== PC 42:6 ==

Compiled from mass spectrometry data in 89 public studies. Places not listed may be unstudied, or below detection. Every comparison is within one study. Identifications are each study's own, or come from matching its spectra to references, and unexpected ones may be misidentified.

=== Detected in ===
* liver (Mus musculus): 12 studies
* blood plasma (Mus musculus): 8 studies
* blood plasma (Homo sapiens): 6 studies
* blood serum (Homo sapiens): 5 studies
* blood plasma (Rattus norvegicus): 5 studies
* blood serum (Mus musculus): 4 studies
* retina (Mus musculus): 4 studies
* cerebral cortex (Mus musculus): 4 studies
* brain (Mus musculus): 3 studies
* kidney (Mus musculus): 3 studies
* skeletal muscle (Mus musculus): 3 studies
* sciatic nerve (Mus musculus): 3 studies
* blood serum (Rattus norvegicus): 3 studies
* peritoneal macrophages (Mus musculus): 2 studies
* bone marrow-derived macrophages (Mus musculus): 2 studies
* basal ganglia (Mus musculus): 2 studies
* cerebellum (Mus musculus): 2 studies
* hippocampus (Mus musculus): 2 studies
* hypothalamus (Mus musculus): 2 studies
* medulla (Mus musculus): 2 studies
* midbrain (Mus musculus): 2 studies
* olfactory bulb (Mus musculus): 2 studies
* pons (Mus musculus): 2 studies
* thalamus (Mus musculus): 2 studies
* lung airways (Mus musculus): 2 studies
* heart (Mus musculus): 2 studies
* follicular fluid (Bos taurus): 1 study
* blood serum (Bos taurus): 1 study
* skeletal muscle (Danio rerio): 1 study
* HEK293 cells (Homo sapiens): 1 study
* MDA-MB-468 cells (Homo sapiens): 1 study
* urine (Homo sapiens): 1 study
* Huh7 cells (Homo sapiens): 1 study
* GSC 8-11 cells (Homo sapiens): 1 study
* K562 cells (Homo sapiens): 1 study
* iPSC-derived cardiomyocytes (Homo sapiens): 1 study
* BT-549 cells (Homo sapiens): 1 study
* melanoma xenograft tumor (Homo sapiens with Mus musculus): 1 study
* prostate (Homo sapiens): 1 study
* 22Rv1 cells (Homo sapiens): 1 study
* induced pluripotent stem cells (Homo sapiens): 1 study
* pluripotent stem cells (Homo sapiens): 1 study
* definitive endoderm (Homo sapiens): 1 study
* anterior foregut endoderm (Homo sapiens): 1 study
* lung progenitor cells (Homo sapiens): 1 study
* hepatocytes (Homo sapiens): 1 study
* A375 cells (Homo sapiens): 1 study
* U2OS cells (Homo sapiens): 1 study
* PANC-1 cells (Homo sapiens): 1 study
* foreskin fibroblasts (Homo sapiens): 1 study
* foreskin fibroblasts (Homo sapiens with Human betaherpesvirus 5): 1 study
* umbilical vein endothelial cells (Homo sapiens): 1 study
* ARPE-19 cells (Homo sapiens): 1 study
* MRC-5 cells (Homo sapiens): 1 study
* MRC-9 cells (Homo sapiens): 1 study
* Hep3B cells (Homo sapiens): 1 study
* HT-1080 cells (Homo sapiens): 1 study
* foreskin fibroblasts (Human betaherpesvirus 5): 1 study
* umbilical vein endothelial cells (Human betaherpesvirus 5): 1 study
* ARPE-19 cells (Human betaherpesvirus 5): 1 study
* MRC-5 cells (Human betaherpesvirus 5): 1 study
* MRC-9 cells (Human betaherpesvirus 5): 1 study
* juvenile whole animal (Metacarcinus magister): 1 study
* adrenal gland (Mus musculus): 1 study
* brown adipose tissue (Mus musculus): 1 study
* ear skin (Mus musculus): 1 study
* eye (Mus musculus): 1 study
* small intestine (Mus musculus): 1 study
* testis (Mus musculus): 1 study
* white adipose tissue (Mus musculus): 1 study
* proximal small intestine (Mus musculus): 1 study
* distal small intestine (Mus musculus): 1 study
* gastric antrum (Mus musculus): 1 study
* gastric corpus (Mus musculus): 1 study
* dorsal root ganglion (Mus musculus): 1 study
* epididymal adipose tissue (Mus musculus): 1 study
* entorhinal cortex (Mus musculus): 1 study
* primary visual cortex (Mus musculus): 1 study
* cortical neurons (Mus musculus): 1 study
* blood serum (Mus musculus with Toxoplasma gondii): 1 study
* spinal cord (Mus musculus): 1 study
* adipose tissue (Mus musculus): 1 study
* heart ventricle (Mus musculus): 1 study
* mPDAC1 cells (Mus musculus): 1 study
* pancreatic cancer cells (Mus musculus): 1 study
* CD8+ T cells (Mus musculus): 1 study
* blood serum (Oncorhynchus mykiss): 1 study
* supraspinatus muscle (Rattus norvegicus): 1 study
* distal colon (Rattus norvegicus): 1 study
* hippocampus (Rattus norvegicus): 1 study
* gastrocnemius muscle (Rattus norvegicus): 1 study
* heart (Rattus norvegicus): 1 study
* kidney (Rattus norvegicus): 1 study
* lung (Rattus norvegicus): 1 study
* liver (Rattus norvegicus): 1 study
* brown adipose tissue (Rattus norvegicus): 1 study
* cultured cells (Trypanosoma brucei brucei): 1 study

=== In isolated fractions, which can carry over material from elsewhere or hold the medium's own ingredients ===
* corpus luteum, lipid droplets (Bos taurus): 1 study
* endometrial mesenchymal stem cells, culture medium (Homo sapiens): 1 study
* gastric antrum, isolated glands (Mus musculus): 1 study
* gastric corpus, isolated glands (Mus musculus): 1 study
* skeletal muscle, mitochondria (Mus musculus): 1 study

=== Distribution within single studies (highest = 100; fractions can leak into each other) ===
* Mus musculus: olfactory bulb 100, cerebellum 70, medulla 65, pons 64, down to hippocampus 31

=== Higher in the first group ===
* vemurafenib-resistant A375-VR vs parental A375, both DMSO 8 h [vemurafenib-resistant human A375-VR melanoma cells vs human A375 melanoma cells]: 3.3-fold (n=8)
* LCT-MCT ketogenic diet vs control diet [plasma of mice bearing WM3311 human melanoma xenografts]: 1.7-fold (n=10)
* LCT-MCT ketogenic diet vs control diet [plasma of mice bearing WM47 human melanoma xenografts]: 1.6-fold (n=7)
* repeated closed-head impacts vs sham, 4 h after [serum of adult male and female Sprague-Dawley rats]: 1.8-fold (n=11)
* fasted vs fed in TgL mice after tamoxifen [serum of adult mice]: 2-fold (n=4)
* 1000 nM methotrexate (24 h) vs vehicle [human K562 cells]: 1.5-fold (n=10)
* Fads2 knockout vs wild type [liver of 8-10 week old male C57BL/6J mice]: 1.8-fold (n=3)
* high-fat diet for offspring vs control diet, mothers on control diet [liver of adult male C57BL/6 mice]: 2.2-fold (n=5)
* alpha-eleostearic acid (50 uM, 24 h) vs vehicle, in TIFM plus arginine [mouse pancreatic ductal adenocarcinoma mPDAC1 cells cultured in TIFM supplemented with arginine (1.149 mM)]: 2.4-fold (n=3)
* db/db diabetic vs db/m control [sciatic nerve of mice]: 1.5-fold (n=10)

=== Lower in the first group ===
* db/db diabetic vs db/m control [blood plasma of mice]: 4.3-fold (n=5)
* after meal vs before meal, high-fat diet [blood plasma of rats fed a high-fat diet]: 1.6-fold (n=10)
* high-fat diet vs low-fat control diet, after meal [blood plasma of rats fed a high-fat diet vs blood plasma of rats fed a low-fat control diet]: 1.5-fold (n=10)
* alkylglycerol diet vs standard chow, in dilated cardiomyopathy [blood plasma of 26-week-old female mice]: 1.8-fold (n=7)
* alkylglycerol diet vs standard chow, in non-transgenic mice [blood plasma of 26-week-old female mice]: 2.3-fold (n=11)
* alkylglycerol diet vs standard chow, in dilated cardiomyopathy [blood plasma of 26-week-old male mice]: 1.7-fold (n=8)
* streptozotocin-induced diabetes (16 weeks) vs non-diabetic vehicle [blood plasma of adult male FVB/NJ mice]: 1.6-fold (n=6)
* Sob-AM2 chow vs control chow in Cre-positive mice, 18 weeks after tamoxifen [serum of Plp1-iCKO-Myrf mice]: 4.4-fold (n=8)
* alkylglycerol diet vs standard chow, in non-transgenic mice [ventricles of 26-week-old male mice]: 1.6-fold (n=7)
* fatty acid-enriched medium vs untreated [cultured primary human hepatocytes]: 1.6-fold (n=4)
* LPS (24 h) vs vehicle [liver of pregnant mice at gestational day 17]: quantified only in control 24 h (n=6)
* gemcitabine-resistant vs control [human Panc1 pancreatic ductal adenocarcinoma cells]: 2-fold (n=3)
* lipid-depleted vs lipid-replete serum, in RPMI [KrasG12D; Trp53-null mouse pancreatic ductal adenocarcinoma cells (mPDAC1) cultured in RPMI-1640]: 2.2-fold (n=3)
* arginine supplementation (1.149 mM) vs none, in TIFM with lipid-replete serum [KrasG12D; Trp53-null mouse pancreatic ductal adenocarcinoma cells (mPDAC1) cultured in TIFM supplemented with 1.149 mM arginine vs KrasG12D; Trp53-null mouse pancreatic ductal adenocarcinoma cells (mPDAC1) cultured in TIFM]: 1.5-fold (n=3)
* dimerizer (24 h) vs untreated [human U2OS osteosarcoma cells expressing Dmr-PERK]: 2-fold (n=3)

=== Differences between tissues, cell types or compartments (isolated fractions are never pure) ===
* olfactory bulb vs cerebral cortex [brain regions of 92-week-old wild-type C57BL/6N mice]: 2.5-fold higher (n=15)